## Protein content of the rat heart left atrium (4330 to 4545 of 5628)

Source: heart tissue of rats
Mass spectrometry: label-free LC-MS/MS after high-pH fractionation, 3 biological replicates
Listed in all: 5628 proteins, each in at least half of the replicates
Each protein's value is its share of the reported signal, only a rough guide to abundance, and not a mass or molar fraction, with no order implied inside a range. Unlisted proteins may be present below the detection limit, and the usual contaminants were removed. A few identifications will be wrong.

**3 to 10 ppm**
achalasia, adrenocortical insufficiency, alacrimia (Aaas); Monoacylglycerol lipase ABHD6 (Abhd6); aarF domain containing kinase 5 (Adck5); 2-aminoethanethiol (cysteamine) dioxygenase (Ado); AHA1, activator of heat shock protein ATPase 2 (Ahsa2); A kinase (PRKA) anchor protein 7 (Akap7); ALG11, alpha-1,2-mannosyltransferase (Alg11); alkB, alkylation repair homolog 7 (E. coli) (Alkbh7); anaphase promoting complex subunit 4 (Anapc4); aldehyde oxidase 2 (Aox2); ADP-ribosylation factor related protein 1 (Arfrp1); Rho GTPase activating protein 24 (Arhgap24); Rho guanine nucleotide exchange factor (GEF) 15 (Arhgef15); ATPase, Ca++ transporting, type 2C, member 1 (Atp2c1); ATPase, H+ transporting, lysosomal accessory protein 1 (Atp6ap1); bromodomain containing 4 (Brd4); Protein BUD31 homolog (Bud31); complement component 4 binding protein, beta (C4bpb); calpain 5 (Capn5); caspase 7 (Casp7).
coiled-coil domain containing 124 (Ccdc124); CCZ1 vacuolar protein trafficking and biogenesis associated (Ccz1b); cell division cycle 34 (Cdc34); cadherin 19, type 2 (Cdh19); centromere protein V (Cenpv); ceramide synthase 4 (Cers4); cell adhesion molecule L1-like (Chl1); CCR4-NOT transcription complex, subunit 3 (Cnot3); Rcd1 required for cell differentiation1 homolog (S. pombe) (Cnot9); component of oligomeric golgi complex 8 (Cog8); Collagen alpha-1(III) chain (Col3a1); collagen, type IV, alpha 5 (Col4a5); COMM domain containing 4 (Commd4); catechol-O-methyltransferase domain containing 1 (Comtd1); copine VIII (Cpne8); cleavage and polyadenylation specific factor 1, 160kDa (Cpsf1); Dihydropyrimidinase-related protein 1 (Crmp1); cartilage-associated protein-like (Crtapl1); CREB regulated transcription coactivator 1 (Crtc1); Cleavage stimulation factor subunit 1 (Cstf1).
CTD (carboxy-terminal domain, RNA polymerase II, polypeptide A) phosphatase, subunit 1 (Ctdp1); cytotoxic T lymphocyte-associated protein 2 alpha (Ctla2a); catenin (cadherin associated protein), alpha-like 1 (Ctnnal1); catenin, beta like 1 (Ctnnbl1); Spliceosome-associated protein CWC15 homolog (Cwc15); dopamine beta-hydroxylase (dopamine beta-monooxygenase) (Dbh); DEAD (Asp-Glu-Ala-Asp) box helicase 3, X-linked (Ddx3x); DEAH (Asp-Glu-Ala-His) box polypeptide 32 (Dhx32); dedicator of cytokinesis 6 (Dock6); dipeptidylpeptidase 8 (Dpp8); deltex 3 like, E3 ubiquitin ligase (Dtx3l); dynein light chain Tctex-type 1 (Dynlt1); glutamyl-tRNA synthetase 2, mitochondrial (Ears2); egl-9 family hypoxia-inducible factor 1 (Egln1); etoposide induced 2.4 (Ei24); Eukaryotic translation initiation factor 2D (Eif2d); Uncharacterized protein (ENSRNOG00000002130); Uncharacterized protein (ENSRNOG00000004787); Uncharacterized protein (ENSRNOG00000026887); Uncharacterized protein (ENSRNOG00000048696).
enhancer of yellow 2 homolog (Drosophila) (Eny2); EPH receptor B4 (Ephb4); estrogen related receptor, alpha (Esrra); exosome component 7 (Exosc7); family with sequence similarity 134, member C (Fam134c); NEFA-interacting nuclear protein NIP30 (Fam192a); family with sequence similarity 3, member C (Fam3c); family with sequence similarity 91, member A1 (Fam91a1); fatty acyl CoA reductase 1 (Far1); Fas-activated serine/threonine kinase (Fastk); F-box and WD-40 domain protein 17 (Fbxw17); four and a half LIM domains 3 (Fhl3); fat storage-inducing transmembrane protein 1 (Fitm1); FK506 binding protein 14 (Fkbp14); focadhesin (Focad); GABA(A) receptor-associated protein (Gabarap); glucosidase, alpha (Ganc); GAR1 ribonucleoprotein (Gar1); Growth arrest-specific protein 6 (Gas6); glucosidase beta 2 (Gba2).
GRIP and coiled-coil domain containing 1 (Gcc1); galactosidase, alpha (Gla); guanine nucleotide binding protein (G protein), beta polypeptide 4 (Gnb4); glycosylphosphatidylinositol anchor attachment 1 (Gpaa1); G protein-coupled receptor 108 (Gpr108); GRAM domain containing 4 (Gramd4); glutamate-rich WD repeat containing 1 (Grwd1); GTP binding protein 4 (Gtpbp4); H1 histone family, member X (H1fx); interferon-induced protein with tetratricopeptide repeats 2 (Ifit2); interferon-induced protein with tetratricopeptide repeats 3 (Ifit3); inhibitor of kappa light polypeptide gene enhancer in B-cells, kinase beta (Ikbkb); interleukin 6 signal transducer (Il6st); IMP (inosine 5-monophosphate) dehydrogenase 1 (Impdh1); insulin receptor (Insr); cleavage and polyadenylation specific factor 3-like (Ints11); keratin 7 (Krt7); La ribonucleoprotein domain family, member 7 (Larp7); LSM1, U6 small nuclear RNA associated (Lsm1); latent transforming growth factor beta binding protein 1 (Ltbp1).
macrophage erythroblast attacher (Maea); mitogen-activated protein kinase 1 interacting protein 1-like (Mapk1ip1l); mitogen-activated protein kinase 8 interacting protein 3 (Mapk8ip3); MARCKS-related protein (Marcksl1); methyl-CpG binding domain protein 2 (Mbd2); [F-actin]-monooxygenase MICAL1 (Mical1); molybdenum cofactor synthesis 3 (Mocs3); multiple PDZ domain protein (Mpdz); mannose receptor, C type 2 (Mrc2); MRE11 meiotic recombination 11 homolog A (S. cerevisiae) (Mre11a); mitochondrial ribosomal protein L54 (Mrpl54); mitochondrial ribosomal protein S18A (Mrps18a); mitochondrial ribosome-associated GTPase 1 (Mtg1); methylenetetrahydrofolate reductase (NAD(P)H) (Mthfr); mitochondrial translational initiation factor 3 (Mtif3); myosin, heavy chain 10, non-muscle (Myh10); NADH dehydrogenase (ubiquinone) 1, subcomplex unknown, 1 (Ndufc1); poliovirus receptor-related 2 (Nectin2); neogenin 1 (Neo1); Nuclear transcription factor Y subunit gamma (Nfyc).
H/ACA ribonucleoprotein complex subunit 2-like (Nhp2); nucleolar and coiled-body phosphoprotein 1 (Nolc1); N-terminal Xaa-Pro-Lys N-methyltransferase 1 (Ntmt1); nucleoporin 88 (Nup88); Proton-activated chloride channel (Pacc1); p21 protein (Cdc42/Rac)-activated kinase 4 (Pak4); phosphatidylinositol 4-kinase, catalytic, beta (Pi4kb); protein (peptidylprolyl cis/trans isomerase) NIMA-interacting, 4 (parvulin) (Pin4); praja ring finger 2, E3 ubiquitin protein ligase (Pja2); phospholipase A2, group IVA (cytosolic, calcium-dependent) (Pla2g4a); 5'-3' exonuclease PLD3 (Pld3); pleckstrin homology domain containing, family F (with FYVE domain) member 2 (Plekhf2); Pleiotropic regulator 1 (Plrg1); phospholipid transfer protein (Pltp); plexin domain containing 2 (Plxdc2); peptidase M20 domain containing 1 (Pm20d1); GDP-fucose protein O-fucosyltransferase 1 (Pofut1); protein O-glucosyltransferase 1 (Poglut1); polymerase (RNA) I polypeptide C (Polr1c); paraoxonase 3 (Pon3).
protein phosphatase 1, regulatory (inhibitor) subunit 14B (Ppp1r14b); protein phosphatase 1, regulatory subunit 9B (Ppp1r9b); pre-mRNA processing factor 38A (Prpf38a); proteasome (prosome, macropain) assembly chaperone 1 (Psmg1); polypyrimidine tract binding protein 3 (Ptbp3); protein tyrosine kinase 7 (Ptk7); parathymosin (Ptms); glutamine-rich 1 (Qrich1); Ras-related protein Rab-8B (Rab8b); Guanine nucleotide exchange factor MSS4 (Rabif); mRNA export factor (Rae1); retinoic acid receptor responder (tazarotene induced) 2 (Rarres2); retinoblastoma binding protein 5 (Rbbp5); zinc finger, FYVE domain containing 20 (Rbsn); Rieske (Fe-S) domain containing (Rfesd); similar to RIKEN cDNA 1110020A23 (RGD1308134); similar to apolipoprotein L2 (RGD1309808); similar to cDNA sequence BC017158 (RGD1310127); similar to SAP18 (RGD1561590); translocase of inner mitochondrial membrane 17 homolog B (yeast) (RGD1561744).
similar to fatty acid translocase/CD36 (RGD1565355); required for meiotic nuclear division 1 homolog (S. cerevisiae) (Rmnd1); ring finger protein 207 (Rnf207); polymerase (RNA) II (DNA directed) polypeptide H (RPB17); ribonucleotide reductase M2 B (TP53 inducible) (Rrm2b); RWD domain-containing protein 4 (Rwdd4); retinoid X receptor beta (Rxrb); hypothetical protein LOC685888 (Sdhaf4); SEC31 homolog B (S. cerevisiae) (Sec31b); selenophosphate synthetase 2 (Sephs2); SH2B adaptor protein 1 (Sh2b1); solute carrier family 25 (mitochondrial carnitine/acylcarnitine carrier), member 29 (Slc25a29); Mitochondrial glutathione transporter SLC25A40 (Slc25a40); solute carrier family 4 (anion exchanger), member 3 (Slc4a3); Sodium/hydrogen exchanger 6 (Slc9a6); SWI/SNF related, matrix associated, actin dependent regulator of chromatin, subfamily b, member 1 (Smarcb1); SWI/SNF related, matrix associated, actin dependent regulator of chromatin, subfamily d, member 2 (Smarcd2); StAR-related lipid transfer (START) domain containing 7 (Stard7); starch binding domain 1 (Stbd1); steroid sulfatase (microsomal), isozyme S (Sts).
symplekin (Sympk); transporter 1, ATP-binding cassette, sub-family B (MDR/TAP) (Tap1); tectonic family member 2 (Tctn2); tudor domain containing 3 (Tdrd3); transcription factor CP2 (Tfcp2); THO complex 3 (Thoc3); transmembrane and coiled-coil domain family 2 (Tmcc2); Transmembrane emp24 domain-containing protein 1 (Tmed1); transportin 2 (Tnpo2); translocase of outer mitochondrial membrane 5 homolog-like (Tomm5); thiamin pyrophosphokinase 1 (Tpk1); tripartite motif-containing 3 (Trim3); tubulin tyrosine ligase (Ttl); tubulin, gamma complex associated protein 2 (Tubgcp2); UBA domain containing 2 (Ubac2); ubiquitin-conjugating enzyme E2G 2 (Ube2g2); ubiquitin-like 7 (Ubl7); UBX domain-containing protein 7-like (Ubxn7); uridine-cytidine kinase 1 (Uck1); UDP-glucose 6-dehydrogenase (Ugdh).
Protein unc-45 homolog A (Unc45a); uroplakin 1B (Upk1b); ubiquitin specific peptidase 8 (Usp8); vesicle-associated membrane protein 5 (Vamp5); vezatin, adherens junctions transmembrane protein (Vezt); similar to Williams-Beuren syndrome critical region protein 27 (Wbscr27); WD repeat domain 18 (Wdr18); WD repeat domain 5 (Wdr5); DNA repair protein XRCC1 (Xrcc1); 5-3 exoribonuclease 2 (Xrn2); Yamaguchi sarcoma viral (v-yes) oncogene homolog 1 (Yes1); Yip1 interacting factor homolog A (S. cerevisiae) (Yif1a); zinc finger, C3HC-type containing 1 (Zc3hc1); zinc finger protein 330 (Zfp330); zinc finger protein 512 (Zfp512); zinc finger, NFX1-type containing 1 (Znfx1).